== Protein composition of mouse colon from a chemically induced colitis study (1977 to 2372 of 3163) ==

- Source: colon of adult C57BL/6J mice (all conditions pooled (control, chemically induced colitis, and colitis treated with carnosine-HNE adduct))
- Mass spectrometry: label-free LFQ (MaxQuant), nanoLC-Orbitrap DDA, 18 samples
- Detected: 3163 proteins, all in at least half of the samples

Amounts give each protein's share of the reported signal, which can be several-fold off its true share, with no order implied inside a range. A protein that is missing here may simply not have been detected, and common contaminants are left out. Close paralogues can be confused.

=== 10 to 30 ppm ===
Symbol,Protein
Abhd16a,Phosphatidylserine lipase ABHD16A
Acad11,Acyl-CoA dehydrogenase family member 11
Acin1,Apoptotic chromatin condensation inducer in the nucleus
Acot11,Acyl-coenzyme A thioesterase 11
Acot8,Acyl-coenzyme A thioesterase 8
Acp5,Tartrate-resistant acid phosphatase type 5
Acsl4,Long-chain-fatty-acid--CoA ligase 4
Actr10,Actin-related protein 10
Acyp1,Acylphosphatase-1
Adam10,Disintegrin and metalloproteinase domain-containing protein 10
Adipoq,Adiponectin
Adprh,ADP-ribosylhydrolase ARH1
Adrm1,Proteasomal ubiquitin receptor ADRM1
Afdn,Afadin
Agl,Glycogen debranching enzyme
Ahcyl1,S-adenosylhomocysteine hydrolase-like protein 1
Akr1e2,"1,5-anhydro-D-fructose reductase"
Alcam,CD166 antigen
Aldh1a2,Retinal dehydrogenase 2
Aldh4a1,"Delta-1-pyrroline-5-carboxylate dehydrogenase, mitochondrial"
Alox5ap,Arachidonate 5-lipoxygenase-activating protein
Ambp,Protein AMBP
Ampd3,AMP deaminase 3
Ank3,"Ankyrin 3, epithelial"
Anxa8,Annexin A8
Ap1g2,AP-1 complex subunit gamma-like 2
Ap1m1,AP-1 complex subunit mu-1
Apob,Apolipoprotein B-100
Appl1,DCC-interacting protein 13-alpha
Aqp1,Aquaporin-1
Arfip2,Arfaptin-2
Armc10,Armadillo repeat-containing protein 10
Arpin,Arpin
Arrb1,Beta-arrestin-1
Atad1,Outer mitochondrial transmembrane helix translocase
Atg7,Ubiquitin-like modifier-activating enzyme ATG7
Atp1b3,Sodium/potassium-transporting ATPase subunit beta-3
Atp6v0a1,V-type proton ATPase 116 kDa subunit a 1
Atp6v0d1,V-type proton ATPase subunit d 1
Atp6v1c1,V-type proton ATPase subunit C 1
Bag6,Large proline-rich protein BAG6
Baiap2l1,BAR/IMD domain-containing adapter protein 2-like 1
Bak1,Bcl-2 homologous antagonist/killer
Bax,Apoptosis regulator BAX
Bckdha,"2-oxoisovalerate dehydrogenase subunit alpha, mitochondrial"
Bckdhb,"2-oxoisovalerate dehydrogenase subunit beta, mitochondrial"
Bpnt2,"Golgi-resident adenosine 3',5'-bisphosphate 3'-phosphatase"
C1qb,Complement C1q subcomponent subunit B
Camk1d,Calcium/calmodulin-dependent protein kinase type 1D
Cask,Peripheral plasma membrane protein CASK
Cast,Calpastatin
Ccar1,Cell division cycle and apoptosis regulator protein 1
Ccn3,CCN family member 3
Cd14,Monocyte differentiation antigen CD14
Cd2ap,CD2-associated protein
Cdc42bpb,Serine/threonine-protein kinase MRCK beta
Cdk5rap3,CDK5 regulatory subunit-associated protein 3
Cds2,Phosphatidate cytidylyltransferase 2
Ces2g,Carboxylic ester hydrolase
Cfi,Complement factor I
Chchd2,Coiled-coil-helix-coiled-coil-helix domain-containing protein 2
Chid1,Chitinase domain-containing protein 1
Chmp2a,Charged multivesicular body protein 2a
Chordc1,Cysteine and histidine-rich domain-containing protein 1
Chtop,Chromatin target of PRMT1 protein
Cisd2,CDGSH iron-sulfur domain-containing protein 2
Ckap5,Cytoskeleton-associated protein 5
Clic5,Chloride intracellular channel protein 5
Clptm1,Putative lipid scramblase CLPTM1
Clybl,"Citramalyl-CoA lyase, mitochondrial"
Cnp,"2',3'-cyclic-nucleotide 3'-phosphodiesterase"
Coasy,Bifunctional coenzyme A synthase
Cog1,Conserved oligomeric Golgi complex subunit 1
Cog2,Conserved oligomeric Golgi complex subunit 2
Cog3,Conserved oligomeric Golgi complex subunit 3
Cog7,Conserved oligomeric Golgi complex subunit 7
Comtd1,Catechol O-methyltransferase domain-containing protein 1
Cops5,COP9 signalosome complex subunit 5
Cops6,COP9 signalosome complex subunit 6
Cops7a,COP9 signalosome complex subunit 7a
Coq6,"Ubiquinone biosynthesis monooxygenase COQ6, mitochondrial"
Coq9,"Ubiquinone biosynthesis protein COQ9, mitochondrial"
Coro2a,Coronin-2A
Cpped1,Serine/threonine-protein phosphatase CPPED1
Cr1l,Complement component receptor 1-like protein
Cst3,Cystatin-C
Ctbp2,C-terminal-binding protein 2
Cul2,Cullin-2
Cxadr,Coxsackievirus and adenovirus receptor homolog
Cybc1,Cytochrome b-245 chaperone 1
Cygb,Cytoglobin
Cyp2s1,Cytochrome P450 2S1
Cyp4f3,Cytochrome P450 4F3
Dcps,m7GpppX diphosphatase
Dctn4,Dynactin subunit 4
Dcxr,L-xylulose reductase
Ddrgk1,DDRGK domain-containing protein 1
Ddx46,Probable ATP-dependent RNA helicase DDX46
Deptor,DEP domain-containing mTOR-interacting protein
Derl1,Derlin-1
Dhcr7,7-dehydrocholesterol reductase
Dhfr,Dihydrofolate reductase
Dhrs7b,Dehydrogenase/reductase SDR family member 7B
Dnaja3,"DnaJ homolog subfamily A member 3, mitochondrial"
Dnajb4,DnaJ homolog subfamily B member 4
Dnajc2,DnaJ homolog subfamily C member 2
Dnajc8,DnaJ homolog subfamily C member 8
Dpp7,Dipeptidyl peptidase 2
Drg1,Developmentally-regulated GTP-binding protein 1
Drg2,Developmentally-regulated GTP-binding protein 2
Dynll1,"Dynein light chain 1, cytoplasmic"
Ear1,Eosinophil cationic protein 1
Ear2,Eosinophil cationic protein 2
Eci2,Enoyl-CoA delta isomerase 2
Edc4,Enhancer of mRNA-decapping protein 4
Eif2b1,Translation initiation factor eIF2B subunit alpha
Eif2b4,Translation initiation factor eIF2B subunit delta
Eml1,Echinoderm microtubule-associated protein-like 1
Enah,Protein enabled homolog
Endog,"Endonuclease G, mitochondrial"
Eno2,Gamma-enolase
Entpd2,Ectonucleoside triphosphate diphosphohydrolase 2
Entpd5,Ectonucleoside triphosphate diphosphohydrolase 5
Eps8l2,Epidermal growth factor receptor kinase substrate 8-like protein 2
Eps8l3,Epidermal growth factor receptor kinase substrate 8-like protein 3
Erbin,Erbin
Fahd1,"Oxaloacetate tautomerase FAHD1, mitochondrial"
Fahd2a,"Oxaloacetate tautomerase Fahd2a, mitochondrial"
Fam234a,Protein FAM234A
Fam98b,Protein FAM98B
Far1,Fatty acyl-CoA reductase 1
Fbln2,Fibulin-2
Fdxr,"NADPH:adrenodoxin oxidoreductase, mitochondrial"
Fen1,Flap endonuclease 1
Fermt1,Fermitin family homolog 1
Fkbp3,Peptidyl-prolyl cis-trans isomerase FKBP3
Fkbp8,Peptidyl-prolyl cis-trans isomerase FKBP8
Flot2,Flotillin-2
Fmnl1,Formin-like protein 1
Frmd8,FERM domain-containing protein 8
Fscn1,Fascin
Fuca1,Tissue alpha-L-fucosidase
Fxr1,RNA-binding protein FXR1
Gaa,Lysosomal alpha-glucosidase
Gak,Cyclin-G-associated kinase
Galk1,Galactokinase
Gatm,"Glycine amidinotransferase, mitochondrial"
Gbe1,"1,4-alpha-glucan-branching enzyme"
Gcat,"2-amino-3-ketobutyrate coenzyme A ligase, mitochondrial"
Gclc,Glutamate--cysteine ligase catalytic subunit
Gcnt3,"Beta-1,3-galactosyl-O-glycosyl-glycoprotein beta-1,6-N-acetylglucosaminyltransferase 3"
Ggh,Gamma-glutamyl hydrolase
Glb1,Beta-galactosidase
Glyr1,Cytokine-like nuclear factor N-PAC
Gmpr2,GMP reductase 2
Gns,N-acetylglucosamine-6-sulfatase
Golga2,Golgin subfamily A member 2
Golga3,Golgin subfamily A member 3
Golga5,Golgin subfamily A member 5
Golt1b,Vesicle transport protein GOT1B
Grk2,Beta-adrenergic receptor kinase 1
Grn,Progranulin
Gsk3b,Glycogen synthase kinase-3 beta
Gstz1,Maleylacetoacetate isomerase
Gys1,"Glycogen [starch] synthase, muscle"
Hat1,Histone acetyltransferase type B catalytic subunit
Hebp1,Heme-binding protein 1
Hgs,Hepatocyte growth factor-regulated tyrosine kinase substrate
Hmbs,Porphobilinogen deaminase
Hmga1,High mobility group protein HMG-I/HMG-Y
Hmox2,Heme oxygenase 2
Hnrnpdl,Heterogeneous nuclear ribonucleoprotein D-like
Hsd11b1,11-beta-hydroxysteroid dehydrogenase 1
Hsdl1,Inactive hydroxysteroid dehydrogenase-like protein 1
Hyi,Putative hydroxypyruvate isomerase
Ifi30,Gamma-interferon-inducible lysosomal thiol reductase
Igbp1,Immunoglobulin-binding protein 1
Igfbp7,Insulin-like growth factor-binding protein 7
Ighv1-20,Immunoglobulin heavy variable V1-20
Ighv5-17,Immunoglobulin heavy variable 5-17
Igkv6-15,Immunoglobulin kappa variable 6-15
Ipo9,Importin-9
Kgd4,Alpha-ketoglutarate dehydrogenase component 4
Kpna2,Importin subunit alpha-1
Lad1,Ladinin-1
Lancl1,Glutathione S-transferase LANCL1
Ldah,Lipid droplet-associated hydrolase
Lmo7,LIM domain only 7
Lpcat2,Lysophosphatidylcholine acyltransferase 2
Lsm2,U6 snRNA-associated Sm-like protein LSm2
Lsm6,U6 snRNA-associated Sm-like protein LSm6
Luc7l2,Putative RNA-binding protein Luc7-like 2
Lxn,Latexin
Lyn,Tyrosine-protein kinase Lyn
Macf1,"Microtubule-actin cross-linking factor 1, isoforms 1/2/3/4"
Map1b,Microtubule-associated protein 1B
Map2k2,Dual specificity mitogen-activated protein kinase kinase 2
Map2k4,Dual specificity mitogen-activated protein kinase kinase 4
Map3k20,Mitogen-activated protein kinase kinase kinase 20
Mapk13,Mitogen-activated protein kinase 13
Mapre2,Microtubule-associated protein RP/EB family member 2
Marcks,Myristoylated alanine-rich C-kinase substrate
Mark2,Serine/threonine-protein kinase MARK2
Mesd,LRP chaperone MESD
Mettl26,Methyltransferase-like 26
Mfge8,Lactadherin
Mgat4c,"Alpha-1,3-mannosyl-glycoprotein 4-beta-N-acetylglucosaminyltransferase C"
Mgll,Monoglyceride lipase
Micu1,"Calcium uptake protein 1, mitochondrial"
Micu2,"Calcium uptake protein 2, mitochondrial"
Mindy1,Ubiquitin carboxyl-terminal hydrolase MINDY-1
Mix23,Protein MIX23
Mri1,Methylthioribose-1-phosphate isomerase
Mrpl15,Large ribosomal subunit protein uL15m
Msrb3,"Methionine-R-sulfoxide reductase B3, mitochondrial"
Mt2,Metallothionein-2
Mtnd1,NADH-ubiquinone oxidoreductase chain 1
Mtpn,Myotrophin
Mtrex,Exosome RNA helicase MTR4
Mtx1,Metaxin-1
Mug2,Murinoglobulin-2
Myh10,Myosin-10
Myo1e,Unconventional myosin-Ie
Myo1f,Unconventional myosin-If
Myo1g,Unconventional myosin-Ig
Myo5b,Unconventional myosin-Vb
Myo5c,Unconventional myosin-Va
Nae1,NEDD8-activating enzyme E1 regulatory subunit
Napg,Gamma-soluble NSF attachment protein
Nasp,Nuclear autoantigenic sperm protein
Nbeal2,Neurobeachin-like protein 2
Ncbp1,Nuclear cap-binding protein subunit 1
Nceh1,Neutral cholesterol ester hydrolase 1
Ncstn,Nicastrin
Ndrg3,Protein NDRG3
Ndufb3,NADH dehydrogenase [ubiquinone] 1 beta subcomplex subunit 3
Ndufb8,"NADH dehydrogenase [ubiquinone] 1 beta subcomplex subunit 8, mitochondrial"
Necap2,Adaptin ear-binding coat-associated protein 2
Nectin2,Nectin-2
Nfkb1,Nuclear factor NF-kappa-B p105 subunit
Nif3l1,NIF3-like protein 1
Nln,"Neurolysin, mitochondrial"
Nploc4,Nuclear protein localization protein 4 homolog
Nqo1,NAD(P)H dehydrogenase [quinone] 1
Nqo2,Ribosyldihydronicotinamide dehydrogenase [quinone]
Nt5e,5'-nucleotidase
Nudcd1,NudC domain-containing protein 1
Nudt19,Acyl-coenzyme A diphosphatase NUDT19
Nudt2,Bis(5'-nucleosyl)-tetraphosphatase [asymmetrical]
Nup205,Nucleoporin 205
Otc,"Ornithine transcarbamylase, mitochondrial"
P01636,Ig kappa chain V-V region MOPC 149
P01638,Ig kappa chain V-V region L6
Pbxip1,Pre-B-cell leukemia transcription factor-interacting protein 1
Pds5a,Sister chromatid cohesion protein PDS5 homolog A
Pds5b,Sister chromatid cohesion protein PDS5 homolog B
Pfdn2,Prefoldin subunit 2
Pfkm,"ATP-dependent 6-phosphofructokinase, muscle type"
Pgrmc1,Membrane-associated progesterone receptor component 1
Phf5a,PHD finger-like domain-containing protein 5A
Pin4,Peptidyl-prolyl cis-trans isomerase NIMA-interacting 4
Pkp2,Plakophilin-2
Pla2g4a,Cytosolic phospholipase A2
Plekha6,Pleckstrin homology domain-containing family A member 6
Plscr1,Phospholipid scramblase 1
Pnkp,Bifunctional polynucleotide phosphatase/kinase
Pnliprp2,Pancreatic lipase-related protein 2
Pnpo,Pyridoxine-5'-phosphate oxidase
Pnpt1,"Polyribonucleotide nucleotidyltransferase 1, mitochondrial"
Poldip2,Polymerase delta-interacting protein 2
Polr2a,DNA-directed RNA polymerase II subunit RPB1
Polr2b,DNA-directed RNA polymerase II subunit RPB2
Pon2,Serum paraoxonase/arylesterase 2
Ppm1b,Protein phosphatase 1B
Ppme1,Protein phosphatase methylesterase 1
Ppp2r5a,Serine/threonine-protein phosphatase 2A 56 kDa regulatory subunit alpha isoform
Ppp6r3,Serine/threonine-protein phosphatase 6 regulatory subunit 3
Prg3,Proteoglycan 3
Prkaa2,5'-AMP-activated protein kinase catalytic subunit alpha-2
Prmt5,Protein arginine N-methyltransferase 5
Prpsap2,Phosphoribosyl pyrophosphate synthase-associated protein 2
Psap,Prosaposin
Psat1,Phosphoserine aminotransferase
Psmb10,Proteasome subunit beta type-10
Psmd9,26S proteasome non-ATPase regulatory subunit 9
Ptgfrn,Prostaglandin F2 receptor negative regulator
Ptpn1,Tyrosine-protein phosphatase non-receptor type 1
Rab27a,Ras-related protein Rab-27A
Rab27b,Ras-related protein Rab-27B
Rabac1,Prenylated Rab acceptor protein 1
Rad23b,UV excision repair protein RAD23 homolog B
Rae1,mRNA export factor
Rala,Ras-related protein Ral-A
Raver1,Ribonucleoprotein PTB-binding 1
Rbx1,E3 ubiquitin-protein ligase RBX1
Rdh11,Retinol dehydrogenase 11
Retnlg,Resistin-like gamma
Rheb,GTP-binding protein Rheb
Rnmt,mRNA cap guanine-N(7) methyltransferase
Rnps1,RNA-binding protein with serine-rich domain 1
Rock1,Rho-associated protein kinase 1
Rpa1,Replication protein A 70 kDa DNA-binding subunit
Rpia,Ribose-5-phosphate isomerase
Rprd1b,Regulation of nuclear pre-mRNA domain-containing protein 1B
Rps27l,Small ribosomal subunit protein eS27-like
Rras2,Ras-related protein R-Ras2
Rsl1d1,Ribosomal L1 domain-containing protein 1
RtcA,RNA 3'-terminal phosphate cyclase
RTRAF,"RNA transcription, translation and transport factor protein"
Saa1,Serum amyloid A-1 protein
Saa2,Serum amyloid A-2 protein
Safb,Scaffold attachment factor B1
Sart3,"Spliceosome associated factor 3, U4/U6 recycling protein"
Scamp1,Secretory carrier-associated membrane protein 1
Scrn2,Secernin-2
Scyl1,N-terminal kinase-like protein
Sdcbp,Syntenin-1
Sec61g,Protein transport protein Sec61 subunit gamma
Sec63,Translocation protein SEC63 homolog
Septin6,Septin-6
Serhl,Serine hydrolase-like protein
Serpinf2,Alpha-2-antiplasmin
Sf3a2,Splicing factor 3A subunit 2
Sgta,Small glutamine-rich tetratricopeptide repeat-containing protein alpha
Sh3bgrl2,SH3 domain-binding glutamic acid-rich-like protein 2
Sh3glb1,Endophilin-B1
Skic8,Superkiller complex protein 8
Slc30a7,Zinc transporter 7
Slc44a1,Choline transporter-like protein 1
Slc4a7,Sodium bicarbonate cotransporter 3
Slc6a14,Sodium- and chloride-dependent neutral and basic amino acid transporter B(0+)
Slc8a1,Sodium/calcium exchanger 1
Slk,STE20-like serine/threonine-protein kinase
Smap1,Stromal membrane-associated protein 1
Smu1,WD40 repeat-containing protein SMU1
Snrnp40,U5 small nuclear ribonucleoprotein 40 kDa protein
Snrpa1,U2 small nuclear ribonucleoprotein A'
Snrpb2,U2 small nuclear ribonucleoprotein B''
Snw1,SNW domain-containing protein 1
Snx9,Sorting nexin-9
Soat1,Sterol O-acyltransferase 1
Sod3,Extracellular superoxide dismutase [Cu-Zn]
Spint1,Kunitz-type protease inhibitor 1
Sptlc1,Serine palmitoyltransferase 1
Srsf5,Serine/arginine-rich splicing factor 5
Stmn1,Stathmin
Stx12,Syntaxin-12
Stx7,Syntaxin-7
Stxbp1,Syntaxin-binding protein 1
Stxbp2,Syntaxin-binding protein 2
Sugt1,Protein SGT1 homolog
Sult1c2,Sulfotransferase 1C2
Supt5h,Transcription elongation factor SPT5
Sycn,Syncollin
Syne2,Nesprin-2
Tap1,Antigen peptide transporter 1
Tbc1d15,TBC1 domain family member 15
Tbl2,Transducin beta-like protein 2
Tep1,Telomerase protein component 1
Tial1,Nucleolysin TIAR
Timm23,Mitochondrial import inner membrane translocase subunit Tim23
Tiprl,TIP41-like protein
Tmco1,Calcium load-activated calcium channel
Tmem165,Putative divalent cation/proton antiporter TMEM165
Tmsb10,Thymosin beta-10
Tmx3,Protein disulfide-isomerase TMX3
Tnfaip8,Tumor necrosis factor alpha-induced protein 8
Tnks1bp1,182 kDa tankyrase-1-binding protein
Tnpo3,Transportin-3
Tom1,Target of Myb1 membrane trafficking protein
Tor1aip1,Torsin-1A-interacting protein 1
Tppp,Tubulin polymerization-promoting protein
Trim25,E3 ubiquitin/ISG15 ligase TRIM25
Tsga10,Testis-specific gene 10 protein
Tsnax,Translin-associated protein X
Ttc39a,Tetratricopeptide repeat protein 39A
Tuba1a/Tuba3a,Tubulin alpha-1A chain
Txn2,"Thioredoxin, mitochondrial"
Uba6,Ubiquitin-like modifier-activating enzyme 6
Ube2z,Ubiquitin-conjugating enzyme E2 Z
Ubxn1,UBX domain-containing protein 1
Umps,Uridine 5'-monophosphate synthase
Uqcrh,"Cytochrome b-c1 complex subunit 6, mitochondrial"
Urod,Uroporphyrinogen decarboxylase
Usp15,Ubiquitin carboxyl-terminal hydrolase 15
Vamp8,Vesicle-associated membrane protein 8
Vbp1,Prefoldin subunit 3
Vps13c,Intermembrane lipid transfer protein VPS13C
Vps26b,Vacuolar protein sorting-associated protein 26B
Vps36,Vacuolar protein-sorting-associated protein 36
Vta1,Vacuolar protein sorting-associated protein VTA1 homolog
Vti1b,Vesicle transport through interaction with t-SNAREs homolog 1B
Xpo7,Exportin-7
Xrn2,5'-3' exoribonuclease 2
Yipf6,Protein YIPF6
Ykt6,Synaptobrevin homolog YKT6